== Proteins of human cerebrospinal fluid from patients with meningitis or subarachnoid hemorrhage ==

Cerebrospinal fluid was collected by lumbar puncture or an intraventricular device from patients with pneumococcal meningitis, neuroborreliosis (Lyme disease of the nervous system), viral meningitis or subarachnoid hemorrhage. All of these conditions bring neutrophils into the fluid, and pneumococcal meningitis in particular can lead to neutrophil extracellular traps, which are webs of DNA and antimicrobial proteins. The samples from all diagnoses are combined here.

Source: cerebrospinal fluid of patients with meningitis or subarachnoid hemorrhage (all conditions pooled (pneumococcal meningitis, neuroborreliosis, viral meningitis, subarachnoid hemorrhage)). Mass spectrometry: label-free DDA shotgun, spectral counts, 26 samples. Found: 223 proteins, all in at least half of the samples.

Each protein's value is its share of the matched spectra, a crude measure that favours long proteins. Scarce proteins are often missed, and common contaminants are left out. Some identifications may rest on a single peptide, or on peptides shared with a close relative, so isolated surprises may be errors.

ALB (Albumin): 260000 ppm; TF (Serotransferrin): 46000 ppm; C3 (Complement C3): 46000 ppm; SERPINA1 (Alpha-1-antitrypsin): 27000 ppm; A2M (Alpha-2-macroglobulin): 21000 ppm; IGKC (Immunoglobulin kappa constant): 16000 ppm; APOA1 (Apolipoprotein A-I): 16000 ppm; HPX (Hemopexin): 14000 ppm; CP (Ceruloplasmin): 13000 ppm; IGHG1 (Immunoglobulin heavy constant gamma 1): 13000 ppm; FN1 (Fibronectin): 12000 ppm; HBA1 (Hemoglobin subunit alpha): 12000 ppm; TTR (Transthyretin): 12000 ppm; APOE (Apolipoprotein E): 12000 ppm; FGA (Fibrinogen alpha chain): 11000 ppm; SERPINA3 (Alpha-1-antichymotrypsin): 11000 ppm; ORM1 (Alpha-1-acid glycoprotein 1): 11000 ppm; GC (Vitamin D-binding protein): 11000 ppm.
HBB (Hemoglobin subunit beta): 10000 ppm; FGB (Fibrinogen beta chain): 9900 ppm; PTGDS (Prostaglandin-H2 D-isomerase): 9400 ppm; CLU (Clusterin): 8500 ppm; CST3 (Cystatin-C): 8300 ppm; CFH (Complement factor H): 7400 ppm; HP (Haptoglobin): 7200 ppm; A1BG (Alpha-1B-glycoprotein): 7000 ppm; GSN (Gelsolin): 6900 ppm; CFB (Complement factor B): 6800 ppm; SERPINC1 (Antithrombin-III): 6600 ppm; FGG (Fibrinogen gamma chain): 6100 ppm; APOD (Apolipoprotein D): 5400 ppm; APOA4 (Apolipoprotein A-IV): 5300 ppm; AGT (Angiotensinogen): 5200 ppm; SERPINF1 (Pigment epithelium-derived factor): 5100 ppm; ORM2 (Alpha-1-acid glycoprotein 2): 5000 ppm; AHSG (Alpha-2-HS-glycoprotein): 4600 ppm.
SERPING1 (Plasma protease C1 inhibitor): 4500 ppm; ITIH4 (Inter-alpha-trypsin inhibitor heavy chain H4): 4500 ppm; CHGB (Secretogranin-1): 4200 ppm; S100A9 (Protein S100-A9): 4200 ppm; IGHG2 (Immunoglobulin heavy constant gamma 2): 4200 ppm; SPP1 (Osteopontin): 4000 ppm; DKK3 (Dickkopf-related protein 3): 4000 ppm; FCGBP (IgGFc-binding protein): 4000 ppm; LTF (Lactotransferrin): 3900 ppm; KNG1 (Kininogen-1): 3900 ppm; PLG (Plasminogen): 3900 ppm; AZGP1 (Zinc-alpha-2-glycoprotein): 3800 ppm; HRG (Histidine-rich glycoprotein): 3500 ppm; CHI3L1 (Chitinase-3-like protein 1): 3500 ppm; ENPP2 (Autotaxin): 3500 ppm; APOA2 (Apolipoprotein A-II): 3300 ppm; F2 (Prothrombin): 3200 ppm; IGHG3 (Immunoglobulin heavy constant gamma 3): 3200 ppm.
AFM (Afamin): 3200 ppm; APLP1 (Amyloid beta precursor like protein 1): 3100 ppm; CNDP1 (Beta-Ala-His dipeptidase): 3100 ppm; CD14 (Monocyte differentiation antigen CD14): 3000 ppm; LRG1 (Leucine-rich alpha-2-glycoprotein): 3000 ppm; S100A8 (Protein S100-A8): 2900 ppm; VTN (Vitronectin): 2900 ppm; C9 (Complement component C9): 2800 ppm; CHGA (Chromogranin-A): 2800 ppm; ITIH2 (Inter-alpha-trypsin inhibitor heavy chain H2): 2700 ppm; LCP1 (Plastin-2): 2600 ppm; FBLN1 (Fibulin-1): 2500 ppm; APOH (Beta-2-glycoprotein 1): 2500 ppm; IGHG4 (Immunoglobulin heavy constant gamma 4): 2500 ppm; C7 (Complement component C7): 2500 ppm; CA1 (Carbonic anhydrase 1): 2500 ppm; LGALS3BP (Galectin-3-binding protein): 2400 ppm; SPARCL1 (SPARC-like protein 1): 2400 ppm.
PSAP (Prosaposin): 2400 ppm; C1S (Complement C1s subcomponent): 2400 ppm; IGHA1 (Immunoglobulin heavy constant alpha 1): 2300 ppm; NRCAM (Neuronal cell adhesion molecule): 2100 ppm; LYZ (Lysozyme C): 2100 ppm; AMBP (Protein AMBP): 2100 ppm; C1R (Complement C1r subcomponent): 2100 ppm; MPO (Myeloperoxidase): 2000 ppm; CHL1 (Neural cell adhesion molecule L1-like protein): 2000 ppm; ENO1 (Alpha-enolase): 2000 ppm; SERPIND1 (Heparin cofactor 2): 2000 ppm; ALDOA (Fructose-bisphosphate aldolase A): 1900 ppm; KLK6 (Kallikrein-6): 1900 ppm; H4C1 (Histone H4): 1900 ppm; VIM (Vimentin): 1900 ppm; NCAM1 (Neural cell adhesion molecule 1): 1900 ppm; APP (Amyloid-beta precursor protein): 1800 ppm; SERPINF2 (Alpha-2-antiplasmin): 1700 ppm.
TMSB4X (Thymosin beta-4): 1700 ppm; EFEMP1 (EGF-containing fibulin-like extracellular matrix protein 1): 1700 ppm; HBD (Hemoglobin subunit delta): 1700 ppm; CNTN1 (Contactin-1): 1700 ppm; PFN1 (Profilin-1): 1700 ppm; IGHM (Immunoglobulin heavy constant mu): 1700 ppm; ITIH1 (Inter-alpha-trypsin inhibitor heavy chain H1): 1700 ppm; CFI (Complement factor I): 1500 ppm; TIMP1 (Metalloproteinase inhibitor 1): 1500 ppm; TPI1 (Triosephosphate isomerase): 1500 ppm; CAT (Catalase): 1500 ppm; RBP4 (Retinol-binding protein 4): 1500 ppm; C5 (Complement C5): 1500 ppm; CLSTN1 (Calsyntenin-1): 1500 ppm; SOD3 (Extracellular superoxide dismutase [Cu-Zn]): 1400 ppm; IGFBP7 (Insulin-like growth factor-binding protein 7): 1400 ppm; CTSD (Cathepsin D): 1400 ppm; GAPDH (Glyceraldehyde-3-phosphate dehydrogenase): 1400 ppm.
PRDX2 (Peroxiredoxin-2): 1400 ppm; C1QC (Complement C1q subcomponent subunit C): 1300 ppm; YWHAZ (14-3-3 protein zeta/delta): 1300 ppm; SCG3 (Secretogranin-3): 1300 ppm; C1QB (Complement C1q subcomponent subunit B): 1200 ppm; LCN2 (Neutrophil gelatinase-associated lipocalin): 1200 ppm; TKT (Transketolase): 1200 ppm; VGF (Neurosecretory protein VGF): 1200 ppm; B2M (Beta-2-microglobulin): 1200 ppm; C2 (Complement C2): 1200 ppm; PLTP (Phospholipid transfer protein): 1200 ppm; IGFBP6 (Insulin-like growth factor-binding protein 6): 1100 ppm; CLEC3B (Tetranectin): 1100 ppm; C4B (Complement C4-B): 1100 ppm; OGN (Mimecan): 1100 ppm; PEBP1 (Phosphatidylethanolamine-binding protein 1): 1100 ppm; B4GAT1 (Beta-1,4-glucuronyltransferase 1): 1100 ppm; MSN (Moesin): 1000 ppm.
SERPINA6 (Corticosteroid-binding globulin): 1000 ppm; P62158: 1000 ppm; THY1 (Thy-1 membrane glycoprotein): 960 ppm; PPIA (Peptidyl-prolyl cis-trans isomerase A): 960 ppm; BCAN (Brevican core protein): 930 ppm; IGKV4-1 (Immunoglobulin kappa variable 4-1): 880 ppm; NPC2 (NPC intracellular cholesterol transporter 2): 880 ppm; PRNP (Major prion protein): 850 ppm; TGFBI (Transforming growth factor-beta-induced protein ig-h3): 840 ppm; C4BPA (C4b-binding protein alpha chain): 820 ppm; IGLV3-21 (Immunoglobulin lambda variable 3-21): 810 ppm; ANXA1 (Annexin A1): 810 ppm; NELL2 (Protein kinase C-binding protein NELL2): 810 ppm; LDHB (L-lactate dehydrogenase B chain): 800 ppm; IGHV3-7 (Immunoglobulin heavy variable 3-7): 780 ppm; CTSB (Cathepsin B): 780 ppm; PKM (Pyruvate kinase PKM): 740 ppm; RNASE1 (Ribonuclease pancreatic): 730 ppm.
PON1 (Serum paraoxonase/arylesterase 1): 720 ppm; JCHAIN (Immunoglobulin J chain): 700 ppm; IGFBP2 (Insulin-like growth factor-binding protein 2): 700 ppm; CD44 (CD44 antigen): 700 ppm; PGK1 (Phosphoglycerate kinase 1): 660 ppm; SAA4 (Serum amyloid A-4 protein): 650 ppm; S100A6 (Protein S100-A6): 650 ppm; SOD1 (Superoxide dismutase [Cu-Zn]): 640 ppm; PROS1 (Vitamin K-dependent protein S): 640 ppm; CD59 (CD59 glycoprotein): 630 ppm; PCSK1N (ProSAAS): 620 ppm; PRTN3 (Myeloblastin): 610 ppm; GPI (Glucose-6-phosphate isomerase): 610 ppm; LSAMP (Limbic system-associated membrane protein): 600 ppm; S100A4 (Protein S100-A4): 580 ppm; NPTXR (Neuronal pentraxin receptor): 580 ppm; HSPG2 (Basement membrane-specific heparan sulfate proteoglycan core protein): 570 ppm; PGLYRP2 (N-acetylmuramoyl-L-alanine amidase): 570 ppm.
APCS (Serum amyloid P-component): 560 ppm; CORO1A (Coronin-1A): 550 ppm; IGHV3-33 (Immunoglobulin heavy variable 3-33): 550 ppm; TALDO1 (Transaldolase): 540 ppm; APOC3 (Apolipoprotein C-III): 530 ppm; YWHAE (14-3-3 protein epsilon): 530 ppm; IGLV3-19 (Immunoglobulin lambda variable 3-19): 530 ppm; ELANE (Neutrophil elastase): 530 ppm; FAM3C (Protein FAM3C): 520 ppm; GPX3 (Glutathione peroxidase 3): 510 ppm; F12 (Coagulation factor XII): 500 ppm; COL6A1 (Collagen alpha-1(VI) chain): 470 ppm; CTSG (Cathepsin G): 470 ppm; ECM1 (Extracellular matrix protein 1): 460 ppm; CALR (Calreticulin): 460 ppm; C6 (Complement component C6): 460 ppm; CFL1 (Cofilin-1): 450 ppm; IGLV1-40 (Immunoglobulin lambda variable 1-40): 450 ppm.
PCOLCE (Procollagen C-endopeptidase enhancer 1): 440 ppm; IGKV3-11 (Immunoglobulin kappa variable 3-11): 430 ppm; SCG2 (Secretogranin-2): 420 ppm; CRP (C-reactive protein): 410 ppm; IGHD (Immunoglobulin heavy constant delta): 410 ppm; LAMP2 (Lysosome-associated membrane glycoprotein 2): 400 ppm; SERPINA7 (Thyroxine-binding globulin): 400 ppm; CSF1R (Macrophage colony-stimulating factor 1 receptor): 390 ppm; GM2A (Ganglioside GM2 activator): 390 ppm; IGFBP4 (Insulin-like growth factor-binding protein 4): 380 ppm; KLKB1 (Plasma kallikrein): 370 ppm; GSTP1 (Glutathione S-transferase P): 370 ppm; TXN (Thioredoxin): 360 ppm; C4A (Complement C4-A): 360 ppm; CDH2 (Cadherin-2): 360 ppm; DAG1 (Dystroglycan 1): 350 ppm; SCG5 (Neuroendocrine protein 7B2): 340 ppm; NBL1 (Neuroblastoma suppressor of tumorigenicity 1): 340 ppm.
NUCB1 (Nucleobindin-1): 340 ppm; YWHAB (14-3-3 protein beta/alpha): 330 ppm; CPE (Carboxypeptidase E): 330 ppm; IGHV3-23 (Immunoglobulin heavy variable 3-23): 330 ppm; LUM (Lumican): 330 ppm; C8A (Complement component C8 alpha chain): 320 ppm; PENK (Proenkephalin-A): 320 ppm; LDHA (L-lactate dehydrogenase A chain): 310 ppm; CDH13 (Cadherin-13): 310 ppm; ALDOC (Fructose-bisphosphate aldolase C): 310 ppm; COL1A1 (Collagen alpha-1(I) chain): 300 ppm; IGLV1-51 (Immunoglobulin lambda variable 1-51): 290 ppm; P3H3 (Prolyl 3-hydroxylase 3): 280 ppm; TMEM198 (Transmembrane protein 198): 270 ppm; CADM4 (Cell adhesion molecule 4): 270 ppm; PGAM1 (Phosphoglycerate mutase 1): 260 ppm; RNASET2 (Ribonuclease T2): 260 ppm; IGKV1D-12 (Immunoglobulin kappa variable 1D-12): 250 ppm.
IGLV3-25 (Immunoglobulin lambda variable 3-25): 240 ppm; C1QA (Complement C1q subcomponent subunit A): 240 ppm; IGHA2 (Immunoglobulin heavy constant alpha 2): 230 ppm; PIK3IP1 (Phosphoinositide-3-kinase-interacting protein 1): 230 ppm; IGHV4-34 (Immunoglobulin heavy variable 4-34): 230 ppm; IGLV7-43 (Immunoglobulin lambda variable 7-43): 220 ppm; IGKV1D-33 (Immunoglobulin kappa variable 1D-33): 180 ppm.

Most of the top proteins, such as albumin, transferrin, complement C3 and immunoglobulins, come from blood plasma, as is usual for cerebrospinal fluid, and inflammation and bleeding raise their share further. Proteins made mainly in the brain and its coverings, including prostaglandin-H2 D-isomerase, cystatin C, transthyretin and secretogranin-1, mark the fluid's own origin. Hemoglobin reflects blood in some samples, which is expected after subarachnoid hemorrhage, and neutrophil proteins such as S100-A9 and lactotransferrin point to the influx of these cells. The study reports 16 patients, so the 26 samples include repeat samples from some of them.